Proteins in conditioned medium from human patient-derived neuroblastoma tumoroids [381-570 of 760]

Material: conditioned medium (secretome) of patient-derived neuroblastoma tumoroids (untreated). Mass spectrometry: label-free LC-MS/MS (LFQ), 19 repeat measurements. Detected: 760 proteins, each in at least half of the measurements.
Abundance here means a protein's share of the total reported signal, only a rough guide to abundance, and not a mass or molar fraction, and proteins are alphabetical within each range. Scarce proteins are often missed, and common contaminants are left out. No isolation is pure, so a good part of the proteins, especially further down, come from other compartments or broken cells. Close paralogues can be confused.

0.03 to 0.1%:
  Actin-related protein 3 (ACTR3) [P61158] [annotated in: cytoplasm and cytoskeleton]
  Alcohol dehydrogenase class-3 (ADH5) [P11766] [annotated in: cytoplasm]
  Activator of 90 kDa heat shock protein ATPase homolog 1 (AHSA1) [O95433] [annotated in: cytoplasm and cytosol]
  A-kinase anchor protein 12 (AKAP12) [Q02952] [annotated in: cytoplasm and cell cortex]
  CD166 antigen (ALCAM) [Q13740] [annotated in: cell membrane and cell projection]
  Acidic leucine-rich nuclear phosphoprotein 32 family member E (ANP32E) [Q9BTT0] [annotated in: cytoplasm and nucleus]
  Amyloid beta precursor like protein 1 (APLP1) [P51693] [annotated in: cell membrane and cytoplasm]
  Actin-related protein 2/3 complex subunit 3 (ARPC3) [O15145] [annotated in: cytoplasm and cytoskeleton]
  Argininosuccinate synthase (ASS1) [P00966] [annotated in: cytoplasm and cytosol]
  Bifunctional purine biosynthesis protein ATIC (ATIC) [P31939] [annotated in: cytoplasm and cytosol]
  V-type proton ATPase catalytic subunit A (ATP6V1A) [P38606] [annotated in: cytoplasm and cytosol]
  V-type proton ATPase subunit B, brain isoform (ATP6V1B2) [P21281] [annotated in: apical cell membrane and melanosome]
  Branched-chain-amino-acid aminotransferase, cytosolic (BCAT1) [P54687] [annotated in: cytoplasm]
  Biglycan (BGN) [P21810] [annotated in: secreted and extracellular space]
  3'(2'),5'-bisphosphate nucleotidase 1 (BPNT1) [O95861]
  F-actin-capping protein subunit beta (CAPZB) [P47756] [annotated in: cytoplasm and cytoskeleton]
  Chromobox protein homolog 3 (CBX3) [Q13185] [annotated in: nucleus]
  Hsp90 co-chaperone Cdc37 (CDC37) [Q16543] [annotated in: cytoplasm]
  Creatine kinase U-type, mitochondrial (CKMT1A) [P12532] [annotated in: mitochondrion]
  Chloride intracellular channel protein 1 (CLIC1) [O00299] [annotated in: nucleus and cytoplasm]
  Chloride intracellular channel protein 4 (CLIC4) [Q9Y696] [annotated in: cytoplasm and cytoskeleton]
  CCHC-type zinc finger nucleic acid binding protein (CNBP) [P62633] [annotated in: nucleus and cytoplasm]
  Calponin-3 (CNN3) [Q15417]
  Coronin-1C (CORO1C) [Q9ULV4] [annotated in: cell membrane and cell projection]
  Coactosin-like protein (COTL1) [Q14019] [annotated in: cytoplasm and cytoskeleton]
  Carboxypeptidase E (CPE) [P16870] [annotated in: cytoplasmic vesicle and secretory vesicle]
  Quinone oxidoreductase (CRYZ) [Q08257] [annotated in: cytoplasm]
  Exportin-2 (CSE1L) [P55060] [annotated in: cytoplasm and nucleus]
  Cytoglobin (CYGB) [Q8WWM9] [annotated in: cytoplasm and nucleus]
  Destrin (DSTN) [P60981]
  Cytoplasmic dynein 1 heavy chain 1 (DYNC1H1) [Q14204] [annotated in: cytoplasm and cytoskeleton]
  Dynein light chain roadblock-type 1 (DYNLRB1) [Q9NP97] [annotated in: cytoplasm and cytoskeleton]
  Filamin-A (FLNA) [P21333] [annotated in: cytoplasm and cell cortex]
  Gamma-glutamylcyclotransferase (GGCT) [O75223]
  Glypican-1 (GPC1) [P35052] [annotated in: cell membrane and endosome]
  Gelsolin (GSN) [P06396] [annotated in: cytoplasm and cytoskeleton]
  Glutathione S-transferase omega-1 (GSTO1) [P78417] [annotated in: cytoplasm and cytosol]
  Epididymis secretory protein Li 273 (HEL-S-273) [V9HW25]
  Heterogeneous nuclear ribonucleoprotein A0 (HNRNPA0) [Q13151] [annotated in: nucleus]
  Heat shock factor-binding protein 1 (HSBP1) [O75506] [annotated in: nucleus]
  Heat shock protein beta-1 (HSPB1) [P04792] [annotated in: cytoplasm and nucleus]
  Matrin-3 (MATR3) [P43243] [annotated in: nucleus]
  Microfibrillar-associated protein 2 (MFAP2) [P55001] [annotated in: secreted and extracellular space]
  Macrophage migration inhibitory factor (MIF) [P14174] [annotated in: secreted and cytoplasm]
  Myosin-10 (MYH10) [P35580] [annotated in: cell projection and lamellipodium]
  Neural cell adhesion molecule 1 (NCAM1) [P13591] [annotated in: cell membrane and secreted]
  ADP-sugar pyrophosphatase (NUDT5) [Q9UKK9] [annotated in: nucleus]
  Serine/threonine-protein kinase OSR1 (OXSR1) [O95747] [annotated in: cytoplasm]
  Proliferation-associated protein 2G4 (PA2G4) [Q9UQ80] [annotated in: cytoplasm and nucleus]
  Platelet-activating factor acetylhydrolase IB subunit alpha1 (PAFAH1B3) [Q15102] [annotated in: cytoplasm]
  Prefoldin subunit 5 (PFDN5) [Q99471] [annotated in: nucleus and cytoplasm]
  Protein phosphatase 1 regulatory subunit 14B (PPP1R14B) [Q96C90] [annotated in: cytoplasm]
  Proteasome subunit beta type-2 (PSMB2) [P49721] [annotated in: cytoplasm and nucleus]
  Proteasome activator complex subunit 3 (PSME3) [P61289] [annotated in: nucleus and cytoplasm]
  Ras-related protein Rab-11B (RAB11B/RAB11A) [Q15907] [annotated in: recycling endosome membrane and cytoplasmic vesicle]
  Histone-binding protein RBBP7 (RBBP7) [Q16576] [annotated in: nucleus]
  Protein RCC2 (RCC2) [Q9P258] [annotated in: nucleus and nucleolus]
  Radixin (RDX) [P35241] [annotated in: cell membrane and cytoplasm]
  Transforming protein RhoA (RHOA) [P61586] [annotated in: cell membrane and cytoplasm]
  Large ribosomal subunit protein eL13 (RPL13) [P26373] [annotated in: cytoplasm]
  Large ribosomal subunit protein eL15 (RPL15) [P61313] [annotated in: cytoplasm]
  Large ribosomal subunit protein uL22 (RPL17) [P18621] [annotated in: cytoplasm]
  Large ribosomal subunit protein eL19 (RPL19) [P84098] [annotated in: cytoplasm]
  Large ribosomal subunit protein eL22 (RPL22) [P35268] [annotated in: cytoplasm]
  Large ribosomal subunit protein eL24 (RPL24) [P83731] [annotated in: cytoplasm]
  Large ribosomal subunit protein eL27 (RPL27) [P61353] [annotated in: cytoplasm and cytosol]
  Large ribosomal subunit protein uL3 (RPL3) [P39023] [annotated in: nucleus and nucleolus]
  Large ribosomal subunit protein eL30 (RPL30) [P62888] [annotated in: cytoplasm]
  Large ribosomal subunit protein eL6 (RPL6) [Q02878] [annotated in: cytoplasm and cytosol]
  Large ribosomal subunit protein eL8 (RPL7A) [P62424] [annotated in: cytoplasm]
  Large ribosomal subunit protein uL2 (RPL8) [P62917] [annotated in: cytoplasm]
  Small ribosomal subunit protein uS8 (RPS15A) [P62244] [annotated in: cytoplasm and nucleus]
  Small ribosomal subunit protein uS10 (RPS20) [P60866] [annotated in: cytoplasm]
  Small ribosomal subunit protein uS3 (RPS3) [P23396] [annotated in: cytoplasm and nucleus]
  Small ribosomal subunit protein eS1 (RPS3A) [P61247] [annotated in: cytoplasm and nucleus]
  Small ribosomal subunit protein eS7 (RPS7) [P62081] [annotated in: cytoplasm and cytoskeleton]
  SUMO-activating enzyme subunit 1 (SAE1) [Q9UBE0] [annotated in: nucleus]
  Neuroendocrine protein 7B2 (SCG5) [P05408] [annotated in: secreted]
  Serpin H1 (SERPINH1) [P50454] [annotated in: endoplasmic reticulum]
  Splicing factor 3A subunit 1 (SF3A1) [Q15459] [annotated in: nucleus]
  Splicing factor 3B subunit 2 (SF3B2) [Q13435] [annotated in: nucleus]
  Small acidic protein (SMAP) [O00193]
  U1 small nuclear ribonucleoprotein 70 kDa (SNRNP70) [P08621] [annotated in: nucleus and nucleoplasm]
  Small nuclear ribonucleoprotein E (SNRPE) [P62304] [annotated in: cytoplasm and cytosol]
  Small nuclear ribonucleoprotein-associated protein N (SNRPN/SNRPB) [P63162] [annotated in: nucleus]
  Spectrin beta chain, non-erythrocytic 1 (SPTBN1) [Q01082] [annotated in: cytoplasm and cytoskeleton]
  Signal recognition particle 14 kDa protein (SRP14) [P37108] [annotated in: cytoplasm]
  Thioredoxin domain-containing protein 17 (TXNDC17) [Q9BRA2] [annotated in: cytoplasm]
  Thioredoxin domain-containing protein 5 (TXNDC5) [Q8NBS9] [annotated in: endoplasmic reticulum]
  Prefoldin subunit 3 (VBP1) [P61758] [annotated in: cytoplasm and nucleus]
  Vinculin (VCL) [P18206] [annotated in: cell membrane and cell junction]

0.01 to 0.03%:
  Actin-related protein 2 (ACTR2) [P61160] [annotated in: cytoplasm and cytoskeleton]
  Aldo-keto reductase family 1 member A1 (AKR1A1) [P14550] [annotated in: cytoplasm and cytosol]
  Apoptosis inhibitor 5 (API5) [Q9BZZ5] [annotated in: nucleus and cytoplasm]
  Coatomer subunit delta (ARCN1) [P48444] [annotated in: cytoplasm and Golgi]
  ADP-ribosylation factor 1 (ARF1) [P84077] [annotated in: Golgi and synapse]
  Actin-related protein 2/3 complex subunit 2 (ARPC2) [O15144] [annotated in: cytoplasm and cytoskeleton]
  Actin-related protein 2/3 complex subunit 4 (ARPC4) [P59998] [annotated in: cytoplasm and cytoskeleton]
  Copper transport protein ATOX1 (ATOX1) [O00244]
  V-type proton ATPase subunit S1 (ATP6AP1) [Q15904] [annotated in: endoplasmic reticulum and cytoplasmic vesicle]
  Renin receptor (ATP6AP2) [O75787] [annotated in: endoplasmic reticulum and lysosome]
  Transcription factor BTF3 homolog 4 (BTF3L4) [Q96K17]
  CARS [B4DKY1]
  Cystathionine beta-synthase (CBS) [P35520] [annotated in: cytoplasm and nucleus]
  CD81 antigen (CD81) [P60033] [annotated in: cell membrane and basolateral cell membrane]
  Protein CDV3 homolog (CDV3) [Q9UKY7] [annotated in: cytoplasm]
  Complement factor I (CFI) [P05156] [annotated in: secreted and extracellular space]
  Protein canopy homolog 2 (CNPY2) [Q9Y2B0] [annotated in: endoplasmic reticulum]
  Collagen alpha-1(III) chain (COL3A1) [P02461] [annotated in: secreted and extracellular space]
  Cytochrome c oxidase subunit 6B1 (COX6B1) [P14854] [annotated in: mitochondrion]
  Probable carboxypeptidase X1 (CPXM1) [Q96SM3] [annotated in: secreted]
  DNA damage-binding protein 1 (DDB1) [Q16531] [annotated in: cytoplasm and nucleus]
  Diablo IAP-binding mitochondrial protein (DIABLO) [Q9NR28] [annotated in: mitochondrion and cytoplasm]
  Dickkopf-related protein 3 (DKK3) [Q9UBP4] [annotated in: secreted]
  DnaJ homolog subfamily C member 8 (DNAJC8) [O75937] [annotated in: nucleus]
  Eukaryotic translation initiation factor 2 subunit 3 (EIF2S3/EIF2S3B) [P41091] [annotated in: cytoplasm and cytosol]
  Eukaryotic translation initiation factor 3 subunit G (EIF3G) [O75821] [annotated in: cytoplasm and nucleus]
  Eukaryotic translation initiation factor 3 subunit I (EIF3I) [Q13347] [annotated in: cytoplasm]
  Eukaryotic translation initiation factor 3 subunit M (EIF3M) [Q7L2H7] [annotated in: cytoplasm]
  Eukaryotic translation initiation factor 4E (EIF4E) [P06730] [annotated in: cytoplasm and p-body]
  Eukaryotic translation initiation factor 5B (EIF5B) [O60841] [annotated in: cytoplasm]
  Eukaryotic translation initiation factor 6 (EIF6) [P56537] [annotated in: cytoplasm and nucleus]
  Elongin-C (ELOC) [Q15369] [annotated in: nucleus]
  EMILIN-1 (EMILIN1) [Q9Y6C2] [annotated in: secreted and extracellular space]
  Endoplasmic reticulum resident protein 29 (ERP29) [P30040] [annotated in: endoplasmic reticulum and melanosome]
  Follistatin-related protein 1 (FSTL1) [Q12841] [annotated in: secreted]
  Ras GTPase-activating protein-binding protein 2 (G3BP2) [Q9UN86] [annotated in: cytoplasm and stress granule]
  Glycine--tRNA ligase (GARS1) [P41250] [annotated in: cytoplasm and cell projection]
  Glia maturation factor beta (GMFB) [P60983]
  Glypican-2 (GPC2) [Q8N158] [annotated in: cell membrane and secreted]
  Hepatoma-derived growth factor-related protein 3 (HDGFL3) [Q9Y3E1] [annotated in: nucleus]
  Heterogeneous nuclear ribonucleoprotein H (HNRNPH1) [P31943] [annotated in: nucleus and nucleoplasm]
  Heterogeneous nuclear ribonucleoprotein M (HNRNPM) [P52272] [annotated in: nucleus and nucleolus]
  Importin-7 (IPO7) [O95373] [annotated in: cytoplasm and nucleus]
  Integral membrane protein 2B (ITM2B) [Q9Y287] [annotated in: Golgi and cell membrane]
  Lysine--tRNA ligase (KARS1) [Q15046] [annotated in: cytoplasm and cytosol]
  Far upstream element-binding protein 2 (KHSRP) [Q92945] [annotated in: nucleus and cytoplasm]
  Cytosol aminopeptidase (LAP3) [P28838] [annotated in: cytoplasm]
  Leucine--tRNA ligase, cytoplasmic (LARS1) [Q9P2J5] [annotated in: cytoplasm]
  Lamin-B2 (LMNB2) [Q03252] [annotated in: nucleus]
  S-methyl-5'-thioadenosine phosphorylase (MTAP) [Q13126] [annotated in: cytoplasm and nucleus]
  Nicotinamide phosphoribosyltransferase (NAMPT) [P43490] [annotated in: nucleus and cytoplasm]
  NSFL1 cofactor (NSFL1C) [F2Z2K0]
  Cleavage and polyadenylation specificity factor subunit 5 (NUDT21) [O43809] [annotated in: nucleus and cytoplasm]
  Obg-like ATPase 1 (OLA1) [Q9NTK5] [annotated in: cytoplasm and nucleus]
  Proliferating cell nuclear antigen (PCNA) [P12004] [annotated in: nucleus]
  28 kDa heat- and acid-stable phosphoprotein (PDAP1) [Q13442]
  Prefoldin subunit 1 (PFDN1) [O60925]
  Phosphoglucomutase-1 (PGM1) [P36871] [annotated in: cytoplasm]
  Phospholipid transfer protein (PLTP) [P55058] [annotated in: secreted and nucleus]
  Protein phosphatase 1G (PPM1G) [O15355] [annotated in: cytoplasm and membrane]
  Serine/threonine-protein phosphatase PP1-alpha catalytic subunit (PPP1CA) [P62136] [annotated in: cytoplasm and nucleus]
  type I protein arginine methyltransferase (PRMT1) [A0A3S6H812]
  PC4 and SFRS1-interacting protein (PSIP1) [O75475] [annotated in: nucleus]
  26S proteasome non-ATPase regulatory subunit 1 (PSMD1) [Q99460]
  26S proteasome non-ATPase regulatory subunit 2 (PSMD2) [Q13200]
  Serine/threonine-protein phosphatase 2A activator (PTPA) [Q15257] [annotated in: cytoplasm and nucleus]
  Small ribosomal subunit protein RACK1 (RACK1) [P63244] [annotated in: cell membrane and cytoplasm]
  RNA-binding protein 3 (RBM3) [P98179] [annotated in: nucleus and cytoplasm]
  Reticulocalbin-1 (RCN1) [Q15293] [annotated in: endoplasmic reticulum]
  Small ribosomal subunit protein uS11 (RPS14) [P62263] [annotated in: cytoplasm and nucleus]
  Small ribosomal subunit protein uS9 (RPS16) [P62249] [annotated in: cytoplasm and nucleus]
  Small ribosomal subunit protein eS17 (RPS17) [P08708] [annotated in: cytoplasm and nucleus]
  Small ribosomal subunit protein eS25 (RPS25) [P62851] [annotated in: cytoplasm]
  Small ribosomal subunit protein eS6 (RPS6) [P62753] [annotated in: cytoplasm and nucleus]
  Scaffold attachment factor B1 (SAFB) [Q15424] [annotated in: nucleus]
  Septin-6 (SEPTIN6) [Q14141] [annotated in: cytoplasm and cytoskeleton]
  Septin-9 (SEPTIN9) [Q9UHD8] [annotated in: cytoplasm and cytoskeleton]
  SERPINE2 [B4DMR3]
  Splicing factor 3A subunit 2 (SF3A2) [Q15428] [annotated in: nucleus]
  Splicing factor 3B subunit 4 (SF3B4) [Q15427] [annotated in: nucleus]
  Splicing factor 3B subunit 5 (SF3B5) [Q9BWJ5] [annotated in: nucleus]
  U1 small nuclear ribonucleoprotein A (SNRPA) [P09012] [annotated in: nucleus]
  Small nuclear ribonucleoprotein F (SNRPF) [P62306] [annotated in: cytoplasm and cytosol]
  Serine-threonine kinase receptor-associated protein (STRAP) [Q9Y3F4] [annotated in: cytoplasm and nucleus]
  Transgelin-3 (TAGLN3) [Q9UI15]
  Transaldolase (TALDO1) [P37837] [annotated in: nucleus and cytoplasm]
  Threonine--tRNA ligase 1, cytoplasmic (TARS1) [P26639] [annotated in: cytoplasm]
  Protein TFG (TFG) [Q92734] [annotated in: endoplasmic reticulum]
  Translin-associated protein X (TSNAX) [Q99598] [annotated in: cytoplasm and perinuclear region]
  Thioredoxin-like protein 1 (TXNL1) [O43396] [annotated in: cytoplasm and nucleus]
  Thioredoxin reductase 1, cytoplasmic (TXNRD1) [Q16881] [annotated in: cytoplasm and nucleus]
  Ubiquitin-conjugating enzyme E2 K (UBE2K) [P61086] [annotated in: cytoplasm]
  Ubiquilin-1 (UBQLN1) [Q9UMX0] [annotated in: cytoplasm and nucleus]
  UTP--glucose-1-phosphate uridylyltransferase (UGP2) [Q16851] [annotated in: cytoplasm]
  Ubiquitin carboxyl-terminal hydrolase 14 (USP14) [P54578] [annotated in: cytoplasm and cell membrane]
  Vesicle-associated membrane protein-associated protein A (VAPA) [Q9P0L0] [annotated in: endoplasmic reticulum and cell membrane]
  Synaptic vesicle membrane protein VAT-1 homolog (VAT1) [Q99536] [annotated in: cytoplasm and mitochondrion]
  Tryptophan--tRNA ligase, cytoplasmic (WARS1) [P23381] [annotated in: cytoplasm]
  BUB3-interacting and GLEBS motif-containing protein ZNF207 (ZNF207) [O43670] [annotated in: nucleus and chromosome]